== Rattus norvegicus Ofd1 Ofd1 centriole and centriolar satellite protein [A0A8I6AA62] ==

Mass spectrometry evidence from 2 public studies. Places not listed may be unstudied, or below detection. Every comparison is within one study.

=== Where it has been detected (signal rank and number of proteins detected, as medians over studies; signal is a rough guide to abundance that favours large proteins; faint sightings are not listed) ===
atrial cardiomyocytes; no. 760 of 4400 (1 study)
INS-1E cells; no. 5500 of 10000 (1 study)

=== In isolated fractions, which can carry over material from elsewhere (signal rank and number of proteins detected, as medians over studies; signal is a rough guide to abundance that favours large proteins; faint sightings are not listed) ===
INS-1E cells, nucleus; no. 2300 of 9300 (1 study)

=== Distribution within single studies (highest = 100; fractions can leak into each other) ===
fractions of INS-1E cells: nucleus 100, whole 19, cytoplasm 18, membranes 15

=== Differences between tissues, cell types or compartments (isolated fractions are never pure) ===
Rattus norvegicus INS-1E cells; nucleus vs total lysate: 4.9x higher (n=3)